== Mus musculus Tmcc3 Transmembrane and coiled-coil domain protein 3 ==

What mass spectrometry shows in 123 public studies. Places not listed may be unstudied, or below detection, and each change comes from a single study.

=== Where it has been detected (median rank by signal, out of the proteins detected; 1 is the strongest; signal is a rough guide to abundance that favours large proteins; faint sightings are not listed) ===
colon epithelium (Mus musculus with Citrobacter rodentium)	no. 1300 of 6300 (1 study)
liver-recruited macrophages	no. 1500 of 4600 (1 study)
colon epithelial cells	no. 1800 of 6800 (3 studies, 1200 to 2500)
splenic red pulp macrophages	no. 2100 of 6400 (1 study)
colon	no. 2500 of 8700 (2 studies, 1600 to 3500)
spinal cord stem cell cultures	no. 2000 of 4900 (1 study)
MIN6 cells	no. 2800 of 8300 (1 study)
gonadal adipose tissue	no. 2500 of 6400 (1 study)
glomerular endothelial cells	no. 2000 of 4000 (1 study)
intestinal crypts	no. 2100 of 4100 (1 study)
visceral adipose tissue	no. 3100 of 8700 (1 study)
liver endothelial cells	no. 2100 of 4100 (1 study)
MH22a cells	no. 2600 of 6300 (1 study)
cultured microglia	no. 2800 of 7000 (1 study)
microglia	no. 2600 of 6300 (7 studies, 1300 to 3500)
subcutaneous adipose tissue	no. 3300 of 8700 (1 study)
lung	no. 2700 of 5800 (13 studies, middle half 2000 to 4200)
NIH-3T3 cells	no. 2900 of 6800 (1 study)
podocytes	no. 2100 of 3500 (1 study)
forebrain	no. 3100 of 7600 (1 study)
subcutaneous white adipose tissue	no. 3200 of 7100 (2 studies, 2700 to 3700)
primary myoblasts	no. 2400 of 4100 (1 study)
stomach	no. 3200 of 7100 (1 study)
large intestine	no. 3300 of 7300 (1 study)
spinal cord macrophages	no. 3600 of 8400 (1 study)
liver sinusoidal endothelial cells	no. 3200 of 6500 (1 study)
retina	no. 3500 of 7700 (1 study)
heart	no. 2800 of 4800 (3 studies, 1300 to 3400)
thalamus	no. 3800 of 8800 (1 study)
diaphragm	no. 3200 of 6100 (1 study)
small intestine	no. 3200 of 6000 (2 studies, 2800 to 3600)
cardiomyocytes	no. 3200 of 5800 (2 studies, 3100 to 3200)
brown adipose tissue	no. 3300 of 6000 (3 studies, 1700 to 4000)
intestinal epithelial cells	no. 3600 of 7300 (1 study)
B cells	no. 3700 of 7500 (1 study)
gonadal white adipocytes	no. 3800 of 7600 (1 study)
dorsal root ganglion	no. 3900 of 7900 (3 studies, 3600 to 4900)
mini-oocytes	no. 3500 of 6000 (1 study)
striatum	no. 4000 of 7800 (3 studies, 3200 to 4500)
brain	no. 3900 of 7200 (10 studies, middle half 3400 to 4400)
heart left ventricle	no. 3300 of 5100 (2 studies, 3200 to 3500)
late 1-cell embryo	no. 3400 of 5200 (2 studies, 3100 to 3700)
kidney	no. 3600 of 5900 (5 studies, 2100 to 5900)
astrocytes	no. 3900 of 6800 (2 studies, 3100 to 4800)
left atrium	no. 3500 of 5500 (1 study)
glomeruli	no. 4900 of 9700 (1 study)
brain endothelial cells	no. 3700 of 5500 (1 study)
embryonic fibroblasts	no. 4400 of 7600 (4 studies, 3300 to 4500)
pancreatic islets	no. 4300 of 7000 (2 studies, 3900 to 4700)
right atrium	no. 3800 of 5500 (1 study)
lung tumor	no. 3800 of 5500 (1 study)
hippocampus	no. 4400 of 7300 (5 studies, 3300 to 5100)
spleen	no. 4500 of 7400 (4 studies, 3100 to 5700)
cerebellum	no. 4300 of 6700 (2 studies, 4200 to 4300)
kidney glomerulus	no. 4900 of 8800 (1 study)
thoracic aorta	no. 4700 of 7900 (1 study)
hypothalamus	no. 4300 of 6700 (4 studies, 4000 to 4600)
pancreatic cancer cells	no. 4500 of 7100 (1 study)
jejunum	no. 4800 of 7600 (2 studies, 3200 to 6500)
cerebral cortex	no. 5300 of 8600 (1 study)
hepatoma cells	no. 5300 of 8600 (1 study)
pancreas	no. 5400 of 7900 (1 study)
liver	no. 5500 of 8000 (4 studies, 3500 to 6100)

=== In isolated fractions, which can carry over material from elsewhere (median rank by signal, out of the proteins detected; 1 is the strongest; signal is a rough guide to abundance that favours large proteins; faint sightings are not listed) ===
lung, nuclear extract	no. 1200 of 7400 (1 study)
brain microvessels, microvascular fragments	no. 2000 of 9100 (1 study)

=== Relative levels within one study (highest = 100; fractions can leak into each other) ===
glomerular endothelial cells 100, podocytes 79, mesangial cells 39
microglia 100, cultured microglia 53, BV-2 cells 1
brain 100, kidney 99, lung 74, spleen 67, down to large intestine 46

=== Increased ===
anti-CD40 (40 h) vs naive [B cells purified from lymph nodes of adult C57BL/6 mice]: quantified only in CD40 (n=3)
LPS (10 ng/ml, 24 h) vs untreated [bone marrow-derived macrophages differentiated in vitro with M-CSF from C57BL/6J mice]: 2.5× (n=4)
Elp3 knockout vs control, both DMSO [mouse EPP2 pancreatic cancer cells with doxycycline-induced Cas9]: 1.6× (n=5)
50 nM rapamycin (40 h) vs DMSO in control cells [mouse EPP2 pancreatic cancer cells with doxycycline-induced Cas9]: 1.7× (n=5)
Ctu1 knockout vs control, both with 50 nM rapamycin [mouse EPP2 pancreatic cancer cells with doxycycline-induced Cas9]: 2× (n=5)
Elp3 knockout vs control, both with 50 nM rapamycin [mouse EPP2 pancreatic cancer cells with doxycycline-induced Cas9]: 2.4× (n=5); this study has 2 more such comparisons
6-AN/Cys@ZIF-8 (24 h) vs untreated [mouse Hepa1-6 hepatoma cells]: 2.7× (n=4)
ischemia-reperfusion injury vs sham, both on control diet [kidney of male mice]: 1.6× (n=3)
ischemia-reperfusion injury vs sham, both on methionine-deprived diet [kidney of male mice]: 1.6× (n=3)
pirfenidone vs vehicle in Nedd4-2 conditional knockout mice [lungs of adult mice with doxycycline-inducible Nedd4-2 deletion in lung epithelial cells and littermate controls]: 1.5× (n=8)
LPS (100 ng/ml, 24 h) vs untrained [macrophages differentiated in culture from mouse Hoxb8 progenitors with M-CSF]: 2.1× (n=4)
poly(I:C) (10 µg/ml, 24 h) vs untrained [macrophages differentiated in culture from mouse Hoxb8 progenitors with M-CSF]: 2.6× (n=4)
postnatal day 5 vs day 2 [oocytes isolated from mouse ovaries]: 1.7× (n=6)
4 weeks vs 1 week of age [spleen of C57BL/6J mice]: 2.3× (n=10)

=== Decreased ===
obese vs lean mice, ultracentrifugation-isolated AdEVs [adipocyte-derived extracellular vesicles from epididymal white adipose tissue of male C57BL/6J mice, isolated by ultracentrifugation]: 1.5× (n=4)
LPS plus dexamethasone vs LPS alone (24 h) [bone marrow-derived macrophages differentiated in vitro with M-CSF from C57BL/6J mice]: 1.9× (n=4)
day 3 vs day 0 of reprogramming, wild-type [mouse embryonic fibroblasts and early iPSC colonies during reprogramming with Yamanaka factors]: 1.7× (n=3)
day 3 vs day 0 of reprogramming, CYLD-deficient [mouse embryonic fibroblasts and early iPSC colonies during reprogramming with Yamanaka factors]: 1.9× (n=3)
96 h vs 0 h [mouse embryonic stem cell-derived gastruloids]: quantified only in 0 h (n=3)
120 h vs 0 h [mouse embryonic stem cell-derived gastruloids]: quantified only in 0 h (n=3)
medium from Atg7 knockout adipocytes vs medium from wild type adipocytes, both on high-fat diet [medium conditioned for 24 h by gonadal white adipose tissue adipocytes from high-fat-diet-fed mice]: 1.7× (n=4)
Nedd4-2 conditional knockout vs control, both on vehicle food [lungs of adult mice with doxycycline-inducible Nedd4-2 deletion in lung epithelial cells and littermate controls]: 1.6× (n=8)
IgE and IL-33 vs untreated [cultured primary mouse mast cells]: 1.7× (n=4)
IL-4 and IL-33 vs untreated [cultured primary mouse mast cells]: 3.1× (n=4)
IgE, IL-4 and IL-33 vs untreated [cultured primary mouse mast cells]: 2.8× (n=4)
Ndufs4 knockout vs non-targeting control [allograft tumors of mouse melanoma cells grown in C57BL/6 mice]: 1.6× (n=4)
morula vs 8-cell embryo [mouse oocytes and preimplantation embryos]: 3.6× (n=3)
24 h 2D culture of primary hepatocytes vs whole liver [primary hepatocytes isolated from liver of adult male C57BL/6NTac mice and 2D-cultured vs liver of adult male C57BL/6NTac mice]: quantified only in Liver (n=8)

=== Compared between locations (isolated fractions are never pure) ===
left atrium vs left ventricle [heart tissue of mice]: 1.9× higher (n=3)
liver vs brain [Mus musculus]: 1.4× lower (n=2)
lung vs liver, ZT7 [Mus musculus nuclear extract]: 4.6× higher (n=3)
lung vs liver, ZT10 [Mus musculus nuclear extract]: 4.7× higher (n=3)
mesangial cells vs endothelial cells [Mus musculus]: 2.5× lower (n=5)

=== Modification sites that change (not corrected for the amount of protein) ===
S15 phosphorylation (Q8R310): insulin (100 nM, 10 min) vs no insulin, in control cells [mouse 3T3-L1 adipocytes differentiated in culture]: 2.1× higher (n=6)
S15 phosphorylation (Q8R310): insulin (100 nM, 10 min) vs no insulin, in TNF-treated cells [mouse 3T3-L1 adipocytes differentiated in culture]: 2× higher (n=4)
S15 phosphorylation (Q8R310): insulin (100 nM, 10 min) vs no insulin, in MPQ-treated cells [mouse 3T3-L1 adipocytes differentiated in culture]: 2.1× higher (n=4)
S15 phosphorylation (Q8R310): chronic insulin vs untreated, both insulin-stimulated [mouse 3T3-L1 adipocytes differentiated in culture]: 1.5× lower (n=4)
S216 phosphorylation (Q8R310): day 3 vs day 1 after plating, Erk1 R84H [mouse NIH3T3 cell clones stably expressing human Erk1]: 5.4× lower (n=3)
S216 phosphorylation (Q8R310): BVD-523 vs no inhibitor, wild-type Erk1, day 3 [mouse NIH3T3 cell clones stably expressing human Erk1]: 2.8× lower (n=3)
S216 phosphorylation (Q8R310): full-length Fgfr2 overexpression vs GFP [mouse NMuMG mammary epithelial cells stably expressing the indicated construct]: 1.8× higher (n=4)
S216 phosphorylation (Q8R310): Fgfr2 lacking exon 18 overexpression vs GFP [mouse NMuMG mammary epithelial cells stably expressing the indicated construct]: 3.8× higher (n=4)
S216 phosphorylation (Q8R310): Fgfr2 lacking exon 18 vs full-length Fgfr2 [mouse NMuMG mammary epithelial cells stably expressing the indicated construct]: 2.1× higher (n=4)
S216 phosphorylation (Q8R310): Fgfr2 lacking exon 18 fused to Bicc1 vs full-length Fgfr2 fused to Bicc1 [mouse NMuMG mammary epithelial cells stably expressing the indicated construct]: 1.6× higher (n=3)
S235 phosphorylation (Q8R310): insulin stimulation vs no insulin, both untreated [3T3-L1 adipocytes differentiated in culture from fibroblasts]: 4.1× higher (n=4)
S235 phosphorylation (Q8R310): insulin (100 nM, 10 min) vs no insulin, in control cells [mouse 3T3-L1 adipocytes differentiated in culture]: 4.1× higher (n=6)
S242 phosphorylation (Q8R310): insulin (100 nM, 10 min) vs no insulin, in control cells [mouse 3T3-L1 adipocytes differentiated in culture]: 3× lower (n=6)
S242 phosphorylation (Q8R310): Fgfr2 lacking exon 18 overexpression vs GFP [mouse NMuMG mammary epithelial cells stably expressing the indicated construct]: 2.2× higher (n=4)
S46 phosphorylation (Q8R310): antimycin A vs untreated, both insulin-stimulated [mouse 3T3-L1 adipocytes differentiated in culture]: 1.9× higher (n=4)
S46 phosphorylation (Q8R310): 72 h of epiblast-like cell induction vs untreated [mouse embryonic stem cells (E14TG2a) differentiated towards epiblast-like cells]: 5.8× higher (n=4)